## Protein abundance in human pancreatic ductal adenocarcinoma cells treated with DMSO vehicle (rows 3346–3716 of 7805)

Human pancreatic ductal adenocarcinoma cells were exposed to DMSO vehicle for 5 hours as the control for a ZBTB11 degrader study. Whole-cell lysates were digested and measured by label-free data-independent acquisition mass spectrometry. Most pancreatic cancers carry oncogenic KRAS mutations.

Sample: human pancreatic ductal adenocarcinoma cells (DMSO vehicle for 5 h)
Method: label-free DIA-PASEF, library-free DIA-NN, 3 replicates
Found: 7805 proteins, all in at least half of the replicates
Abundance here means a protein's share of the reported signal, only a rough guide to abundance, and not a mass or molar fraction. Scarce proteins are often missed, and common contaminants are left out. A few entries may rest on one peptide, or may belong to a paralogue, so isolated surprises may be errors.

rank	symbol	description	abundance (ppm)
3346	TM4SF18	Transmembrane 4 L6 family member 18	28
3347	TPP1	Tripeptidyl-peptidase 1	28
3348	AFDN	Afadin	28
3349	SAAL1	Protein SAAL1	28
3350	LANCL2	LanC-like protein 2	28
3351	XPO4	Exportin-4	28
3352	RBBP5	Retinoblastoma-binding protein 5	28
3353	STAT6	Signal transducer and activator of transcription 6	28
3354	USP36	Ubiquitin carboxyl-terminal hydrolase 36	28
3355	HAGH	Hydroxyacylglutathione hydrolase, mitochondrial	28
3356	FLVCR1	Choline/ethanolamine transporter FLVCR1	28
3357	IRAK1	Interleukin-1 receptor-associated kinase 1	28
3358	SUV39H2	Histone-lysine N-methyltransferase SUV39H2	28
3359	CMTR1	Cap-specific mRNA (nucleoside-2'-O-)-methyltransferase 1	28
3360	ITCH	E3 ubiquitin-protein ligase Itchy homolog	28
3361	CNPY3	Protein canopy homolog 3	28
3362	VTA1	Vacuolar protein sorting-associated protein VTA1 homolog	28
3363	TMEM201	Transmembrane protein 201	28
3364	MCM3AP	Germinal-center associated nuclear protein	28
3365	DIDO1	Death-inducer obliterator 1	28
3366	VPS18	Vacuolar protein sorting-associated protein 18 homolog	28
3367	TBC1D23	TBC1 domain family member 23	28
3368	POLR3A	DNA-directed RNA polymerase III subunit RPC1	28
3369	CEP57	Centrosomal protein of 57 kDa	28
3370	SPATS2	Spermatogenesis-associated serine-rich protein 2	28
3371	ZFYVE19	Abscission/NoCut checkpoint regulator	28
3372	COX7A2L	Cytochrome c oxidase subunit 7A2-like, mitochondrial	28
3373	CIZ1	Cip1-interacting zinc finger protein	28
3374	PHF14	PHD finger protein 14	28
3375	CENPH	Centromere protein H	28
3376	AP3S2	AP-3 complex subunit sigma-2	28
3377	GOLGB1	Golgin subfamily B member 1	28
3378	BTBD2	BTB/POZ domain-containing protein 2	28
3379	NECAP2	Adaptin ear-binding coat-associated protein 2	28
3380	HABP4	Intracellular hyaluronan-binding protein 4	28
3381	ATG101	Autophagy-related protein 101	28
3382	SETD1A	Histone-lysine N-methyltransferase SETD1A	28
3383	SNRNP27	U4/U6.U5 small nuclear ribonucleoprotein 27 kDa protein	28
3384	UPF2	Regulator of nonsense transcripts 2	28
3385	NAA20	N-alpha-acetyltransferase 20	28
3386	PYGM	Glycogen phosphorylase, muscle form	28
3387	RABGEF1	Rab5 GDP/GTP exchange factor	28
3388	RABEP1	Rab GTPase-binding effector protein 1	28
3389	MOV10	Helicase MOV-10	28
3390	UBE4A	Ubiquitin conjugation factor E4 A	28
3391	HPS6	BLOC-2 complex member HPS6	28
3392	GPAT4	Glycerol-3-phosphate acyltransferase 4	28
3393	PIP4K2A	Phosphatidylinositol 5-phosphate 4-kinase type-2 alpha	28
3394	CDKAL1	Threonylcarbamoyladenosine tRNA methylthiotransferase	28
3395	NUDT16L1	Tudor-interacting repair regulator protein	28
3396	FBXL18	F-box/LRR-repeat protein 18	28
3397	ACOT8	Acyl-coenzyme A thioesterase 8	28
3398	CD63	CD63 antigen	28
3399	DHX36	ATP-dependent DNA/RNA helicase DHX36	28
3400	GPRIN1	G protein-regulated inducer of neurite outgrowth 1	28
3401	TANC1	Protein TANC1	28
3402	NUF2	Kinetochore protein Nuf2	28
3403	TTC4	Tetratricopeptide repeat protein 4	28
3404	METTL2B	tRNA N(3)-cytidine methyltransferase METTL2B	28
3405	MRPL35	Large ribosomal subunit protein bL35m	28
3406	TOM1L1	TOM1-like protein 1	28
3407	CCDC22	Coiled-coil domain-containing protein 22	28
3408	TRAPPC11	Trafficking protein particle complex subunit 11	28
3409	KIDINS220	Kinase D-interacting substrate of 220 kDa	28
3410	CDC42EP4	Cdc42 effector protein 4	28
3411	CNOT10	CCR4-NOT transcription complex subunit 10	28
3412	CCS	Copper chaperone for superoxide dismutase	28
3413	TREX1	Three-prime repair exonuclease 1	28
3414	PNKP	Bifunctional polynucleotide phosphatase/kinase	28
3415	INTS10	Integrator complex subunit 10	28
3416	SPG21	Maspardin	28
3417	PTBP3	Polypyrimidine tract-binding protein 3	28
3418	POM121C	Nuclear envelope pore membrane protein POM 121C	28
3419	ORC2	Origin recognition complex subunit 2	28
3420	RRP36	Ribosomal RNA processing protein 36 homolog	28
3421	TTC19	Tetratricopeptide repeat protein 19, mitochondrial	28
3422	EHD4	EH domain-containing protein 4	28
3423	OGFOD1	Prolyl 3-hydroxylase OGFOD1	28
3424	TMEM120A	Transmembrane protein 120A	27
3425	NFKB2	Nuclear factor NF-kappa-B p100 subunit	27
3426	TPM1	Tropomyosin alpha-1 chain	27
3427	CACTIN	Splicing factor Cactin	27
3428	NDUFS5	NADH dehydrogenase [ubiquinone] iron-sulfur protein 5	27
3429	KCTD5	BTB/POZ domain-containing protein KCTD5	27
3430	RARS2	Probable arginine--tRNA ligase, mitochondrial	27
3431	LRCH4	Leucine-rich repeat and calponin homology domain-containing protein 4	27
3432	HMG20A	High mobility group protein 20A	27
3433	GATD1	Glutamine amidotransferase-like class 1 domain-containing protein 1	27
3434	ZDHHC20	Palmitoyltransferase ZDHHC20	27
3435	RFK	Riboflavin kinase	27
3436	AMD1	S-adenosylmethionine decarboxylase proenzyme	27
3437	HMGCL	Hydroxymethylglutaryl-CoA lyase, mitochondrial	27
3438	ZFTRAF1	Zinc finger TRAF-type-containing protein 1	27
3439	GABARAPL2	Gamma-aminobutyric acid receptor-associated protein-like 2	27
3440	PDCL	Phosducin-like protein	27
3441	TRIM49C	Tripartite motif-containing protein 49C	27
3442	ZGPAT	Zinc finger CCCH-type with G patch domain-containing protein	27
3443	JADE3	Protein Jade-3	27
3444	SELENOT	Thioredoxin reductase-like selenoprotein T	27
3445	RANBP9	Ran-binding protein 9	27
3446	POLDIP3	Polymerase delta-interacting protein 3	27
3447	NME6	Nucleoside diphosphate kinase 6	27
3448	MYO1E	Unconventional myosin-Ie	27
3449	ZNF217	Zinc finger protein 217	27
3450	POGK	Pogo transposable element with KRAB domain	27
3451	SUMO1	Small ubiquitin-related modifier 1	27
3452	LPGAT1	Acyl-CoA:lysophosphatidylglycerol acyltransferase 1	27
3453	TBC1D4	TBC1 domain family member 4	27
3454	IQGAP3	Ras GTPase-activating-like protein IQGAP3	27
3455	MTERF3	Transcription termination factor 3, mitochondrial	27
3456	GPR89A/GPR89B	Golgi pH regulator A	27
3457	NSA2	Ribosome biogenesis protein NSA2 homolog	27
3458	CCDC117	Coiled-coil domain-containing protein 117	27
3459	BAIAP2	BAR/IMD domain-containing adapter protein 2	27
3460	RBM4B	RNA-binding protein 4B	27
3461	ZZEF1	Zinc finger ZZ-type and EF-hand domain-containing protein 1	27
3462	NSMCE4A	Non-structural maintenance of chromosomes element 4 homolog A	27
3463	RAB43	Ras-related protein Rab-43	27
3464	TGOLN2	Trans-Golgi network integral membrane protein 2	27
3465	ZNF346	Zinc finger protein 346	27
3466	BCAR1	Breast cancer anti-estrogen resistance protein 1	27
3467	PRNP	Major prion protein	27
3468	ENSA	Alpha-endosulfine	27
3469	L1RE1	LINE-1 retrotransposable element ORF1 protein	27
3470	ADAM17	Disintegrin and metalloproteinase domain-containing protein 17	27
3471	AP4M1	AP-4 complex subunit mu-1	27
3472	PRRC2B	Protein PRRC2B	27
3473	HMBS	Porphobilinogen deaminase	27
3474	NFIX	Nuclear factor 1 X-type	27
3475	UFSP2	Ufm1-specific protease 2	27
3476	AGFG1	Arf-GAP domain and FG repeat-containing protein 1	27
3477	D2HGDH	D-2-hydroxyglutarate dehydrogenase, mitochondrial	27
3478	USP4	Ubiquitin carboxyl-terminal hydrolase 4	27
3479	NBAS	NBAS subunit of NRZ tethering complex	27
3480	STK32C	Serine/threonine-protein kinase 32C	27
3481	CDIPT	CDP-diacylglycerol--inositol 3-phosphatidyltransferase	27
3482	YIPF4	Protein YIPF4	27
3483	CDK5RAP1	Mitochondrial tRNA methylthiotransferase CDK5RAP1	26
3484	PTGR2	Prostaglandin reductase 2	26
3485	KIF21A	Kinesin-like protein KIF21A	26
3486	KIF3A	Kinesin-like protein KIF3A	26
3487	PRKACB	cAMP-dependent protein kinase catalytic subunit beta	26
3488	SDHD	Succinate dehydrogenase [ubiquinone] cytochrome b small subunit, mitochondrial	26
3489	ARMC9	LisH domain-containing protein ARMC9	26
3490	PCNT	Pericentrin	26
3491	TCF20	Transcription factor 20	26
3492	ASDURF	ASNSD1 upstream open reading frame protein	26
3493	ATL2	Atlastin-2	26
3494	ACAA1	3-ketoacyl-CoA thiolase, peroxisomal	26
3495	FHL3	Four and a half LIM domains protein 3	26
3496	TANGO6	Transport and Golgi organization protein 6 homolog	26
3497	CERT1	Ceramide transfer protein	26
3498	CCDC9	Coiled-coil domain-containing protein 9	26
3499	GGT1	Glutathione hydrolase 1 proenzyme	26
3500	ECSIT	Evolutionarily conserved signaling intermediate in Toll pathway, mitochondrial	26
3501	VIPAS39	Spermatogenesis-defective protein 39 homolog	26
3502	ITPK1	Inositol-tetrakisphosphate 1-kinase	26
3503	CHMP6	Charged multivesicular body protein 6	26
3504	NOA1	Nitric oxide-associated protein 1	26
3505	JAK1	Tyrosine-protein kinase JAK1	26
3506	AFF4	AF4/FMR2 family member 4	26
3507	CACNG6	Voltage-dependent calcium channel gamma-6 subunit	26
3508	PALM	Paralemmin-1	26
3509	TUSC2	Tumor suppressor candidate 2	26
3510	MPG	DNA-3-methyladenine glycosylase	26
3511	RIOX1	Ribosomal oxygenase 1	26
3512	FIBP	Acidic fibroblast growth factor intracellular-binding protein	26
3513	RPRD2	Regulation of nuclear pre-mRNA domain-containing protein 2	26
3514	TRIM21	E3 ubiquitin-protein ligase TRIM21	26
3515	SPRY4	Protein sprouty homolog 4	26
3516	ZNFX1	NFX1-type zinc finger-containing protein 1	26
3517	SKIC8	Superkiller complex protein 8	26
3518	PAK1	Serine/threonine-protein kinase PAK 1	26
3519	ARFIP1	Arfaptin-1	26
3520	STAG2	Cohesin subunit SA-2	26
3521	MT2A	Metallothionein-2	26
3522	CYP20A1	Cytochrome P450 20A1	26
3523	CERS2	Ceramide synthase 2	26
3524	EI24	Etoposide-induced protein 2.4 homolog	26
3525	NGLY1	Peptide-N(4)-(N-acetyl-beta-glucosaminyl)asparagine amidase	26
3526	DCTN5	Dynactin subunit 5	26
3527	ATXN2	Ataxin-2	26
3528	PIK3R1	Phosphatidylinositol 3-kinase regulatory subunit alpha	26
3529	FDFT1	Squalene synthase	26
3530	BCR	Breakpoint cluster region protein	26
3531	SRR	Serine racemase	26
3532	SELENOF	Selenoprotein F	26
3533	RAB5B	Ras-related protein Rab-5B	26
3534	KIN	DNA/RNA-binding protein KIN17	26
3535	AHDC1	Transcription factor Gibbin	26
3536	NT5DC2	5'-nucleotidase domain-containing protein 2	26
3537	GCFC2	Intron Large complex component GCFC2	26
3538	HLA-C	HLA class I histocompatibility antigen, C alpha chain	26
3539	COX5A	Cytochrome c oxidase subunit 5A, mitochondrial	26
3540	NUDT4	Diphosphoinositol polyphosphate phosphohydrolase 2	26
3541	METTL5	rRNA N(6)-adenosine-methyltransferase METTL5	26
3542	STK39	STE20/SPS1-related proline-alanine-rich protein kinase	26
3543	BTAF1	TATA-binding protein-associated factor 172	26
3544	MED25	Mediator of RNA polymerase II transcription subunit 25	26
3545	ZNF148	Zinc finger protein 148	26
3546	CD151	CD151 antigen	26
3547	WASHC4	WASH complex subunit 4	26
3548	MTERF4	Transcription termination factor 4, mitochondrial	26
3549	WDHD1	WD repeat and HMG-box DNA-binding protein 1	26
3550	TMEM263	Transmembrane protein 263	26
3551	GAMT	Guanidinoacetate N-methyltransferase	26
3552	SETD2	Histone-lysine N-methyltransferase SETD2	26
3553	PDCD2	Programmed cell death protein 2	26
3554	GTF2B	Transcription initiation factor IIB	26
3555	POLA2	DNA polymerase alpha subunit B	26
3556	MTG1	Mitochondrial ribosome-associated GTPase 1	26
3557	TEFM	Transcription elongation factor, mitochondrial	26
3558	LYPLA2	Acyl-protein thioesterase 2	26
3559	TMTC3	Protein O-mannosyl-transferase TMTC3	26
3560	COG5	Conserved oligomeric Golgi complex subunit 5	26
3561	ORC4	Origin recognition complex subunit 4	26
3562	SLC39A10	Zinc transporter ZIP10	26
3563	KRTCAP2	Dolichyl-diphosphooligosaccharide--protein glycosyltransferase subunit KCP2	26
3564	CCDC50	Coiled-coil domain-containing protein 50	26
3565	ZRANB2	Zinc finger Ran-binding domain-containing protein 2	26
3566	DR1	Protein Dr1	26
3567	ECD	Protein ecdysoneless homolog	26
3568	SLC67A1	Solute carrier family 67 member A1	25
3569	MTMR14	Phosphatidylinositol-3,5-bisphosphate 3-phosphatase MTMR14	25
3570	COG2	Conserved oligomeric Golgi complex subunit 2	25
3571	GINS2	DNA replication complex GINS protein PSF2	25
3572	MFN2	Mitofusin-2	25
3573	EPB41	Protein 4.1	25
3574	ANAPC4	Anaphase-promoting complex subunit 4	25
3575	CDK5RAP2	CDK5 regulatory subunit-associated protein 2	25
3576	MTARC2	Mitochondrial amidoxime reducing component 2	25
3577	MRPS2	Small ribosomal subunit protein uS2m	25
3578	ADPRS	ADP-ribosylhydrolase ARH3	25
3579	AMPD2	AMP deaminase 2	25
3580	TMEM165	Putative divalent cation/proton antiporter TMEM165	25
3581	CAMSAP2	Calmodulin-regulated spectrin-associated protein 2	25
3582	CARNMT1	Carnosine N-methyltransferase	25
3583	COMMD10	COMM domain-containing protein 10	25
3584	TFIP11	Tuftelin-interacting protein 11	25
3585	GFOD2	Glucose-fructose oxidoreductase domain-containing protein 2	25
3586	MRI1	Methylthioribose-1-phosphate isomerase	25
3587	NFATC1	Nuclear factor of activated T-cells, cytoplasmic 1	25
3588	PDCD2L	Programmed cell death protein 2-like	25
3589	SYTL2	Synaptotagmin-like protein 2	25
3590	PTPN9	Tyrosine-protein phosphatase non-receptor type 9	25
3591	ACTR5	Actin-related protein 5	25
3592	UTP23	rRNA-processing protein UTP23 homolog	25
3593	TDP2	Tyrosyl-DNA phosphodiesterase 2	25
3594	WASF2	Actin-binding protein WASF2	25
3595	ZFP91	E3 ubiquitin-protein ligase ZFP91	25
3596	MPHOSPH10	U3 small nucleolar ribonucleoprotein protein MPP10	25
3597	POGLUT3	Protein O-glucosyltransferase 3	25
3598	STK4	Serine/threonine-protein kinase 4	25
3599	DDAH2	Putative hydrolase DDAH2	25
3600	ITPRID2	Protein ITPRID2	25
3601	EPN2	Epsin-2	25
3602	TASOR	Protein TASOR	25
3603	GK	Glycerol kinase	25
3604	ATL3	Atlastin-3	25
3605	C1orf52	UPF0690 protein C1orf52	25
3606	ANKRD17	Ankyrin repeat domain-containing protein 17	25
3607	CACUL1	CDK2-associated and cullin domain-containing protein 1	25
3608	MT-ATP8	ATP synthase F(0) complex subunit 8	25
3609	PPTC7	Protein phosphatase PTC7 homolog	25
3610	PPP4R1	Serine/threonine-protein phosphatase 4 regulatory subunit 1	25
3611	KDSR	3-ketodihydrosphingosine reductase	25
3612	SLC5A6	Sodium-dependent multivitamin transporter	25
3613	SFSWAP	Splicing factor, suppressor of white-apricot homolog	25
3614	MYO6	Unconventional myosin-VI	25
3615	ABCC4	ATP-binding cassette sub-family C member 4	25
3616	MIEN1	Migration and invasion enhancer 1	25
3617	MAPK14	Mitogen-activated protein kinase 14	25
3618	GTF2H3	General transcription factor IIH subunit 3	25
3619	CBL	E3 ubiquitin-protein ligase CBL	25
3620	DNM3	Dynamin-3	25
3621	NIPSNAP3A	Protein NipSnap homolog 3A	25
3622	MKLN1	Muskelin	25
3623	FBXL6	F-box/LRR-repeat protein 6	25
3624	BAD	Bcl2-associated agonist of cell death	25
3625	EMC7	Endoplasmic reticulum membrane protein complex subunit 7	25
3626	CPTP	Ceramide-1-phosphate transfer protein	25
3627	RNF31	E3 ubiquitin-protein ligase RNF31	25
3628	PPFIA1	Liprin-alpha-1	25
3629	FRA10AC1	Protein FRA10AC1	25
3630	RPAP1	RNA polymerase II-associated protein 1	25
3631	SARM1	NAD(+) hydrolase SARM1	25
3632	MED24	Mediator of RNA polymerase II transcription subunit 24	25
3633	SLAIN2	SLAIN motif-containing protein 2	25
3634	CC2D1A	Coiled-coil and C2 domain-containing protein 1A	25
3635	ASH2L	Set1/Ash2 histone methyltransferase complex subunit ASH2	25
3636	SIRT3	NAD-dependent protein deacetylase sirtuin-3, mitochondrial	25
3637	TRIM32	E3 ubiquitin-protein ligase TRIM32	25
3638	DDB2	DNA damage-binding protein 2	25
3639	EPS15	Epidermal growth factor receptor substrate 15	24
3640	PDZD11	PDZ domain-containing protein 11	24
3641	SNAPIN	SNARE-associated protein Snapin	24
3642	ZNF598	E3 ubiquitin-protein ligase ZNF598	24
3643	LAMC1	Laminin subunit gamma-1	24
3644	RRAGC	Ras-related GTP-binding protein C	24
3645	RBM7	RNA-binding protein 7	24
3646	IRF2BP2	Interferon regulatory factor 2-binding protein 2	24
3647	POP7	Ribonuclease P protein subunit p20	24
3648	NSMCE1	Non-structural maintenance of chromosomes element 1 homolog	24
3649	ARMC6	Armadillo repeat-containing protein 6	24
3650	RIOX2	Ribosomal oxygenase 2	24
3651	BAIAP2L1	BAR/IMD domain-containing adapter protein 2-like 1	24
3652	FBXO38	F-box only protein 38	24
3653	RFX1	MHC class II regulatory factor RFX1	24
3654	MVD	Diphosphomevalonate decarboxylase	24
3655	FAM136A	Protein FAM136A	24
3656	KIF3B	Kinesin-like protein KIF3B	24
3657	COL6A2	Collagen alpha-2(VI) chain	24
3658	CHURC1	Protein Churchill	24
3659	RAB29	Ras-related protein Rab-7L1	24
3660	CLCC1	Chloride channel CLIC-like protein 1	24
3661	NF1	Neurofibromin	24
3662	FSD1	Fibronectin type III and SPRY domain-containing protein 1	24
3663	GNAI3	Guanine nucleotide-binding protein G(i) subunit alpha-3	24
3664	MAP3K7	Mitogen-activated protein kinase kinase kinase 7	24
3665	SHOC2	Leucine-rich repeat protein SHOC-2	24
3666	NHERF2	Na(+)/H(+) exchange regulatory cofactor NHE-RF2	24
3667	GCC2	GRIP and coiled-coil domain-containing protein 2	24
3668	VPS51	Vacuolar protein sorting-associated protein 51 homolog	24
3669	CAAP1	Caspase activity and apoptosis inhibitor 1	24
3670	XYLB	Xylulose kinase	24
3671	HECTD1	E3 ubiquitin-protein ligase HECTD1	24
3672	CGAS	Cyclic GMP-AMP synthase	24
3673	HERC1	Probable E3 ubiquitin-protein ligase HERC1	24
3674	HIF1AN	Hypoxia-inducible factor 1-alpha inhibitor	24
3675	RASSF8	Ras association domain-containing protein 8	24
3676	CREBBP	CREB-binding protein	24
3677	CKS1B	Cyclin-dependent kinases regulatory subunit 1	24
3678	STX10	Syntaxin-10	24
3679	SYNJ1	Synaptojanin-1	24
3680	IFT25	Intraflagellar transport protein 25 homolog	24
3681	MRPL27	Large ribosomal subunit protein bL27m	24
3682	REEP6	Receptor expression-enhancing protein 6	24
3683	MFAP1	Microfibrillar-associated protein 1	24
3684	TMX2	Thioredoxin-related transmembrane protein 2	24
3685	NDUFB3	NADH dehydrogenase [ubiquinone] 1 beta subcomplex subunit 3	24
3686	ATXN3	Ataxin-3	24
3687	SMG1	Serine/threonine-protein kinase SMG1	24
3688	LSM2	U6 snRNA-associated Sm-like protein LSm2	24
3689	SLC19A1	Reduced folate transporter	24
3690	MYPN	Myopalladin	24
3691	MCRIP1	Mapk-regulated corepressor-interacting protein 1	24
3692	GALNT10	Polypeptide N-acetylgalactosaminyltransferase 10	24
3693	SCAF1	Splicing factor, arginine/serine-rich 19	24
3694	CNOT7	CCR4-NOT transcription complex subunit 7	24
3695	PYCR3	Pyrroline-5-carboxylate reductase 3	24
3696	GOLGA5	Golgin subfamily A member 5	24
3697	EFNB1	Ephrin-B1	24
3698	STAT2	Signal transducer and activator of transcription 2	24
3699	GMDS	GDP-mannose 4,6 dehydratase	24
3700	PANK3	Pantothenate kinase 3	24
3701	AKAP8L	A-kinase anchor protein 8-like	24
3702	CDK12	Cyclin-dependent kinase 12	24
3703	QSER1	Glutamine and serine-rich protein 1	24
3704	RHOT1	Mitochondrial Rho GTPase 1	24
3705	UACA	Uveal autoantigen with coiled-coil domains and ankyrin repeats	24
3706	SPAST	Spastin	24
3707	FAM177A1	Protein FAM177A1	24
3708	NDE1	Nuclear distribution protein nudE homolog 1	24
3709	POLE	DNA polymerase epsilon catalytic subunit A	24
3710	YIF1B	Protein YIF1B	24
3711	CBX1	Chromobox protein homolog 1	24
3712	GOLM2	Protein GOLM2	24
3713	GEMIN6	Gem-associated protein 6	24
3714	USP48	Ubiquitin carboxyl-terminal hydrolase 48	24
3715	USP40	Ubiquitin carboxyl-terminal hydrolase 40	24
3716	MDC1	Mediator of DNA damage checkpoint protein 1	24